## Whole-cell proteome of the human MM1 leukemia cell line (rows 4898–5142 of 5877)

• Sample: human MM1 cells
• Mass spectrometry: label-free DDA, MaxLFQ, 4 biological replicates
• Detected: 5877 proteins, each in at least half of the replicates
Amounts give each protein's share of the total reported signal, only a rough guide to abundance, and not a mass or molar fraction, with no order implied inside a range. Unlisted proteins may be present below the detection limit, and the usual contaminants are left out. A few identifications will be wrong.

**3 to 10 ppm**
• ACYP2 (Acylphosphatase-2)
• ADCY9 (Adenylate cyclase type 9)
• ADD2 (Beta-adducin)
• ADPRH (ADP-ribosylhydrolase ARH1)
• AGPAT1 (1-acyl-sn-glycerol-3-phosphate acyltransferase alpha)
• AGTPBP1 (Cytosolic carboxypeptidase 1)
• AKT1S1 (Proline-rich AKT1 substrate 1)
• AMFR (E3 ubiquitin-protein ligase AMFR)
• ANKRD28 (Serine/threonine-protein phosphatase 6 regulatory ankyrin repeat subunit A)
• ANO10 (Anoctamin-10)
• AP5Z1 (AP-5 complex subunit zeta-1)
• APOO (MICOS complex subunit MIC26)
• ARL14EP (ARL14 effector protein)
• ARL6IP6 (ADP-ribosylation factor-like protein 6-interacting protein 6)
• ATAD5 (ATPase family AAA domain-containing protein 5)
• ATG12 (Ubiquitin-like protein ATG12)
• ATG16L1 (Autophagy-related protein 16-1)
• ATG2A (Autophagy-related protein 2 homolog A)
• ATG9A (Autophagy-related protein 9A)
• ATP6V0C (V-type proton ATPase 16 kDa proteolipid subunit c)
• ATP9B (Probable phospholipid-transporting ATPase IIB)
• B3GNT7 (UDP-GlcNAc:betaGal beta-1,3-N-acetylglucosaminyltransferase 7)
• BAP1 (Ubiquitin carboxyl-terminal hydrolase BAP1)
• BCL7B (B-cell CLL/lymphoma 7 protein family member B)
• BET1 (BET1 homolog)
• BLOC1S1 (Biogenesis of lysosome-related organelles complex 1 subunit 1)
• BTBD2 (BTB/POZ domain-containing protein 2)
• C15orf40 (UPF0235 protein C15orf40)
• C17orf75 (Protein Njmu-R1)
• C1orf52 (UPF0690 protein C1orf52)
• CABIN1 (Calcineurin-binding protein cabin-1)
• CARD16 (Caspase recruitment domain-containing protein 16)
• CARNMT1 (Carnosine N-methyltransferase)
• CASC3 (Protein CASC3)
• CASP10 (Caspase-10)
• CCNB2 (G2/mitotic-specific cyclin-B2)
• CCNL2 (Cyclin-L2)
• CCNY (Cyclin-Y)
• CCPG1 (Cell cycle progression protein 1)
• CD72 (B-cell differentiation antigen CD72)
• CD9 (CD9 antigen)
• CDH13 (Cadherin-13)
• CDK5RAP2 (CDK5 regulatory subunit-associated protein 2)
• CEBPB (CCAAT/enhancer-binding protein beta)
• CEBPG (CCAAT/enhancer-binding protein gamma)
• CENPM (Centromere protein M)
• CEP250 (Centrosome-associated protein CEP250)
• CEP55 (Centrosomal protein of 55 kDa)
• CHD7 (Chromodomain-helicase-DNA-binding protein 7)
• CHPF2 (Chondroitin sulfate glucuronyltransferase)
• CHST12 (Carbohydrate sulfotransferase 12)
• CIZ1 (Cip1-interacting zinc finger protein)
• CLN6 (Ceroid-lipofuscinosis neuronal protein 6)
• CMIP (C-Maf-inducing protein)
• CNN3 (Calponin-3)
• COMMD7 (COMM domain-containing protein 7)
• COMTD1 (Catechol O-methyltransferase domain-containing protein 1)
• CRABP1 (Cellular retinoic acid-binding protein 1)
• CRK (Adapter molecule crk)
• CTNNAL1 (Alpha-catulin)
• CYP27A1 (Sterol 26-hydroxylase, mitochondrial)
• DDX11 (ATP-dependent DNA helicase DDX11)
• DENND4C (DENN domain-containing protein 4C)
• DHX57 (Putative ATP-dependent RNA helicase DHX57)
• DNM1 (Dynamin-1)
• DOCK7 (Dedicator of cytokinesis protein 7)
• EARS2 (Nondiscriminating glutamyl-tRNA synthetase EARS2, mitochondrial)
• ECSIT (Evolutionarily conserved signaling intermediate in Toll pathway, mitochondrial)
• EEF1AKMT1 (EEF1A lysine methyltransferase 1)
• ELOVL5 (Very long chain fatty acid elongase 5)
• ELP6 (Elongator complex protein 6)
• EMC10 (ER membrane protein complex subunit 10)
• EOGT (EGF domain-specific O-linked N-acetylglucosamine transferase)
• EPC1 (Enhancer of polycomb homolog 1)
• EXOC6 (Exocyst complex component 6)
• FAM241A (Uncharacterized protein FAM241A)
• FAM3A (Protein FAM3A)
• FARS2 (Phenylalanine--tRNA ligase, mitochondrial)
• FASTKD1 (FAST kinase domain-containing protein 1, mitochondrial)
• FCF1 (rRNA-processing protein FCF1 homolog)
• FCSK (L-fucose kinase)
• FHIT (Bis(5'-adenosyl)-triphosphatase)
• FSAF1 (40S small subunit processome assembly factor 1)
• GCC1 (GRIP and coiled-coil domain-containing protein 1)
• GCHFR (GTP cyclohydrolase 1 feedback regulatory protein)
• GCOM1 (DNA-directed RNA polymerase II subunit GRINL1A)
• GET4 (Golgi to ER traffic protein 4 homolog)
• GFER (FAD-linked sulfhydryl oxidase ALR)
• GGACT (Gamma-glutamylaminecyclotransferase)
• GIPC1 (PDZ domain-containing protein GIPC1)
• GLE1 (mRNA export factor GLE1)
• GMEB1 (Glucocorticoid modulatory element-binding protein 1)
• GNA15 (Guanine nucleotide-binding protein subunit alpha-15)
• GORAB (RAB6-interacting golgin)
• GSTM1 (Glutathione S-transferase Mu 1)
• GTF2H3 (General transcription factor IIH subunit 3)
• HAAO (3-hydroxyanthranilate 3,4-dioxygenase)
• HAUS5 (HAUS augmin-like complex subunit 5)
• HEATR6 (HEAT repeat-containing protein 6)
• HPS3 (BLOC-2 complex member HPS3)
• HSD17B8 ((3R)-3-hydroxyacyl-CoA dehydrogenase)
• HSDL1 (Inactive hydroxysteroid dehydrogenase-like protein 1)
• HSPA2 (Heat shock-related 70 kDa protein 2)
• HYCC1 (Hyccin)
• IL4I1 (L-amino-acid oxidase)
• ITGAX (Integrin alpha-X)
• ITSN1 (Intersectin-1)
• IVNS1ABP (Influenza virus NS1A-binding protein)
• KDM4A (Lysine-specific demethylase 4A)
• KIF21A (Kinesin-like protein KIF21A)
• KMT2B (Histone-lysine N-methyltransferase 2B)
• KRT18 (Keratin, type I cytoskeletal 18)
• LAMC1 (Laminin subunit gamma-1)
• LENG8 (Leukocyte receptor cluster member 8)
• LLGL1 (Lethal(2) giant larvae protein homolog 1)
• MACO1 (Macoilin)
• MACROH2A2 (Core histone macro-H2A.2)
• MALT1 (Mucosa-associated lymphoid tissue lymphoma translocation protein 1)
• MAN1B1 (Endoplasmic reticulum mannosyl-oligosaccharide 1,2-alpha-mannosidase)
• MAP4K5 (Mitogen-activated protein kinase kinase kinase kinase 5)
• MATK (Megakaryocyte-associated tyrosine-protein kinase)
• MCRS1 (Microspherule protein 1)
• MED6 (Mediator of RNA polymerase II transcription subunit 6)
• MIS18A (Protein Mis18-alpha)
• MLKL (Mixed lineage kinase domain-like protein)
• MOCS3 (Adenylyltransferase and sulfurtransferase MOCS3)
• MPRIP (Myosin phosphatase Rho-interacting protein)
• MRFAP1 (MORF4 family-associated protein 1)
• MRPL32 (Large ribosomal subunit protein bL32m)
• MSL1 (Male-specific lethal 1 homolog)
• MSRB2 (Methionine-R-sulfoxide reductase B2, mitochondrial)
• MTMR9 (Myotubularin-related protein 9)
• MTRR (Methionine synthase reductase)
• MUL1 (Mitochondrial ubiquitin ligase activator of NFKB 1)
• MZT2A (Mitotic-spindle organizing protein 2A)
• NDUFAF6 (NADH dehydrogenase (ubiquinone) complex I, assembly factor 6)
• NECAP1 (Adaptin ear-binding coat-associated protein 1)
• NEDD1 (Protein NEDD1)
• NEIL3 (Endonuclease 8-like 3)
• NEU1 (Sialidase-1)
• NF2 (Merlin)
• NFIC (Nuclear factor 1 C-type)
• NFU1 (NFU1 iron-sulfur cluster scaffold homolog, mitochondrial)
• NFXL1 (NF-X1-type zinc finger protein NFXL1)
• NRF1 (Nuclear respiratory factor 1)
• NSUN6 (tRNA (cytosine(72)-C(5))-methyltransferase NSUN6)
• NUFIP1 (FMR1-interacting protein NUFIP1)
• OXSM (3-oxoacyl-[acyl-carrier-protein] synthase, mitochondrial)
• PAN2 (PAN2-PAN3 deadenylation complex catalytic subunit PAN2)
• PAPOLG (Poly(A) polymerase gamma)
• PARVB (Beta-parvin)
• PBX3 (Pre-B-cell leukemia transcription factor 3)
• PDE3B (cGMP-inhibited 3',5'-cyclic phosphodiesterase 3B)
• PDK3 ([Pyruvate dehydrogenase (acetyl-transferring)] kinase isozyme 3, mitochondrial)
• PHACTR4 (Phosphatase and actin regulator 4)
• PHKA1 (Phosphorylase b kinase regulatory subunit alpha, skeletal muscle isoform)
• PIP4P2 (Type 2 phosphatidylinositol 4,5-bisphosphate 4-phosphatase)
• PLA2G15 (Lysosomal phospholipase A and acyltransferase)
• PLAU (Urokinase-type plasminogen activator)
• PLCL2 (Inactive phospholipase C-like protein 2)
• PLEKHF1 (Pleckstrin homology domain-containing family F member 1)
• POGK (Pogo transposable element with KRAB domain)
• PPCDC (Phosphopantothenoylcysteine decarboxylase)
• PPP2CB (Serine/threonine-protein phosphatase 2A catalytic subunit beta isoform)
• PRKRIP1 (PRKR-interacting protein 1)
• PRMT7 (Protein arginine N-methyltransferase 7)
• PRORP (Mitochondrial ribonuclease P catalytic subunit)
• PRR12 (Proline-rich protein 12)
• PRRC2B (Protein PRRC2B)
• PRUNE1 (Exopolyphosphatase PRUNE1)
• PSMG4 (Proteasome assembly chaperone 4)
• PTEN (Phosphatidylinositol 3,4,5-trisphosphate 3-phosphatase and dual-specificity protein phosphatase PTEN)
• PTGDS (Prostaglandin-H2 D-isomerase)
• PUDP (Pseudouridine-5'-phosphatase)
• PUS3 (tRNA pseudouridine(38/39) synthase)
• PUS7L (Pseudouridylate synthase PUS7L)
• PYROXD1 (Pyridine nucleotide-disulfide oxidoreductase domain-containing protein 1)
• RAB13 (Ras-related protein Rab-13)
• RAB24 (Ras-related protein Rab-24)
• RAB3A (Ras-related protein Rab-3A)
• RAB3C (Ras-related protein Rab-3C)
• RAD1 (Cell cycle checkpoint protein RAD1)
• RANBP10 (Ran-binding protein 10)
• RBMX2 (RNA-binding motif protein, X-linked 2)
• RBX1 (E3 ubiquitin-protein ligase RBX1)
• RGPD3 (RanBP2-like and GRIP domain-containing protein 3)
• RGS19 (Regulator of G-protein signaling 19)
• RIOK2 (Serine/threonine-protein kinase RIO2)
• RIOK3 (Serine/threonine-protein kinase RIO3)
• RPF1 (Ribosome production factor 1)
• RPS19BP1 (Active regulator of SIRT1)
• RWDD4 (RWD domain-containing protein 4)
• SASS6 (Spindle assembly abnormal protein 6 homolog)
• SCRN2 (Secernin-2)
• SEPSECS (O-phosphoseryl-tRNA(Sec) selenium transferase)
• SGPL1 (Sphingosine-1-phosphate lyase 1)
• SIGLEC12 (Sialic acid-binding Ig-like lectin 12)
• SLC12A6 (Solute carrier family 12 member 6)
• SLC12A9 (Solute carrier family 12 member 9)
• SLC25A46 (Mitochondrial outer membrane protein SLC25A46)
• SLC39A6 (Zinc transporter ZIP6)
• SLC39A9 (Zinc transporter ZIP9)
• SLC4A2 (Anion exchange protein 2)
• SLFN13 (Schlafen family member 13)
• SMYD3 (Histone-lysine N-methyltransferase SMYD3)
• SPR (Sepiapterin reductase)
• SPRYD4 (SPRY domain-containing protein 4)
• SREK1IP1 (Protein SREK1IP1)
• STAM2 (Signal transducing adapter molecule 2)
• STK3 (Serine/threonine-protein kinase 3)
• TAF12 (Transcription initiation factor TFIID subunit 12)
• TAMM41 (Phosphatidate cytidylyltransferase, mitochondrial)
• TANGO6 (Transport and Golgi organization protein 6 homolog)
• TCF3 (Transcription factor E2-alpha)
• TDRD3 (Tudor domain-containing protein 3)
• TEP1 (Telomerase protein component 1)
• TGFB1 (Transforming growth factor beta-1 proprotein)
• TLE5 (TLE family member 5)
• TLR9 (Toll-like receptor 9)
• TMEM68 (DGAT1/2-independent enzyme synthesizing storage lipids)
• TNRC6B (Trinucleotide repeat-containing gene 6B protein)
• TP53I11 (Tumor protein p53-inducible protein 11)
• TRIM27 (Zinc finger protein RFP)
• TRIT1 (tRNA dimethylallyltransferase)
• TRNAU1AP (tRNA selenocysteine 1-associated protein 1)
• TSEN54 (tRNA-splicing endonuclease subunit Sen54)
• TTC33 (Tetratricopeptide repeat protein 33)
• TWF1 (Twinfilin-1)
• UBE2F (NEDD8-conjugating enzyme UBE2F)
• USP20 (Ubiquitin carboxyl-terminal hydrolase 20)
• USP32 (Ubiquitin carboxyl-terminal hydrolase 32)
• UXS1 (UDP-glucuronic acid decarboxylase 1)
• VAT1L (Synaptic vesicle membrane protein VAT-1 homolog-like)
• VMA22 (Vacuolar ATPase assembly protein VMA22)
• VSIR (V-type immunoglobulin domain-containing suppressor of T-cell activation)
• WASHC3 (WASH complex subunit 3)
• WWOX (WW domain-containing oxidoreductase)
• XXYLT1 (Xyloside xylosyltransferase 1)
• XYLB (Xylulose kinase)
• YDJC (Carbohydrate deacetylase)
• YIF1B (Protein YIF1B)
• YJU2 (Splicing factor YJU2)
• ZBTB8OS (Protein archease)
• ZFC3H1 (Zinc finger C3H1 domain-containing protein)
• ZNFX1 (NFX1-type zinc finger-containing protein 1)